Caenorhabditis elegans CELE_T28F3.5 acetyl-CoA carboxylase

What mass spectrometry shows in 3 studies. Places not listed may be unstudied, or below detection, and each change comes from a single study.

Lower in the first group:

  UV-B (60 mJ/cm2, 6 h) vs mock treatment — whole L1 larvae of Caenorhabditis elegans (wild type N2) — 7.6× (n=5)
  UV-B (60 mJ/cm2, 6 h) vs mock treatment — whole L1 larvae of Caenorhabditis elegans lin-52(n771) mutants — 8× (n=5)

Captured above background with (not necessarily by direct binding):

  SUTU-7::TurboID pull-down vs rab-3 promoter TurboID control pull-down — streptavidin pull-downs from whole-worm lysates of Caenorhabditis elegans — 26× (n=3)
  SUTU-7::TurboID pull-down in maco-1 mutant vs SEC-61.B TurboID control — streptavidin pull-downs of biotinylated proteins from whole L4/young adult Caenorhabditis elegans MP3 strain — 3× (n=3)